Title: Human plasma metabolites during acute COVID-19 compared with samples taken before diagnosis (negative-ion LC-MS)

Plasma banked in a large US hospital biobank was profiled by untargeted LC-MS/MS in negative ionization mode. All donors later tested positive for SARS-CoV-2. Samples taken within 28 days of diagnosis are compared with samples drawn before diagnosis. Severity ranged from mild outpatient illness to ventilation or death, and most people contributed a sample at only one of these times, so the groups are largely different individuals.

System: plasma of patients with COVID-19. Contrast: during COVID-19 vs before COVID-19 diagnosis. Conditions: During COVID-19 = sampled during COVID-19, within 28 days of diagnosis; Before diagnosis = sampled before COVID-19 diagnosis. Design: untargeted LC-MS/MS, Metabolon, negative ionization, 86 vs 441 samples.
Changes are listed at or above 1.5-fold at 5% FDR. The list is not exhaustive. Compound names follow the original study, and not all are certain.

Of 336 compounds compared, 3 were higher and 22 lower in “During COVID-19” than in “Before diagnosis”.

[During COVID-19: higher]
5-Hydroxyhexanoic acid: 1.9-fold; Mead acid: 1.8-fold; S-Adenosylhomocysteine: 1.5-fold.

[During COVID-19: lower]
LPG 18:0: 3-fold; N-Stearoylserine (tentative): 2.7-fold; N-Stearoyltaurine: 2.4-fold; 2'-Deoxyuridine: 2.2-fold; Dopamine 4-sulfate: 2-fold; Glycolithocholic acid: 2-fold; Androstanediol monosulfate: 2-fold; 5alpha-Pregnane-3beta,20alpha-diol monosulfate: 1.9-fold; N-Linoleoylglycine: 1.9-fold; Androstenediol monosulfate: 1.9-fold; Indolepropionylglycine: 1.9-fold; 5alpha-Androstane-3beta,17beta-diol monosulfate: 1.8-fold; m-Tyramine sulfate: 1.8-fold; Vanillic alcohol sulfate: 1.7-fold; Androsterone glucuronide: 1.7-fold; 5alpha-Pregnane-3beta,20beta-diol monosulfate: 1.7-fold; Pregnanolone sulfate or Allopregnanolone sulfate: 1.6-fold; Pristanic acid: 1.6-fold; Tetrahydrocortisone glucuronide: 1.5-fold; 5alpha-Androstane-3beta,17alpha-diol disulfate: 1.5-fold; LPI 18:0: 1.5-fold; LPG 18:2 (tentative): 1.5-fold.

Many of the lower metabolites are sulfated or glucuronidated androgens and pregnane steroids, such as androstenediol and androstanediol monosulfates, androsterone glucuronide and pregnanediol sulfates. Adrenal androgen output is known to fall during acute illness. Because the comparison is mostly between different people, and acutely ill patients may have received treatment or changed their diet, some differences may reflect those factors rather than infection itself.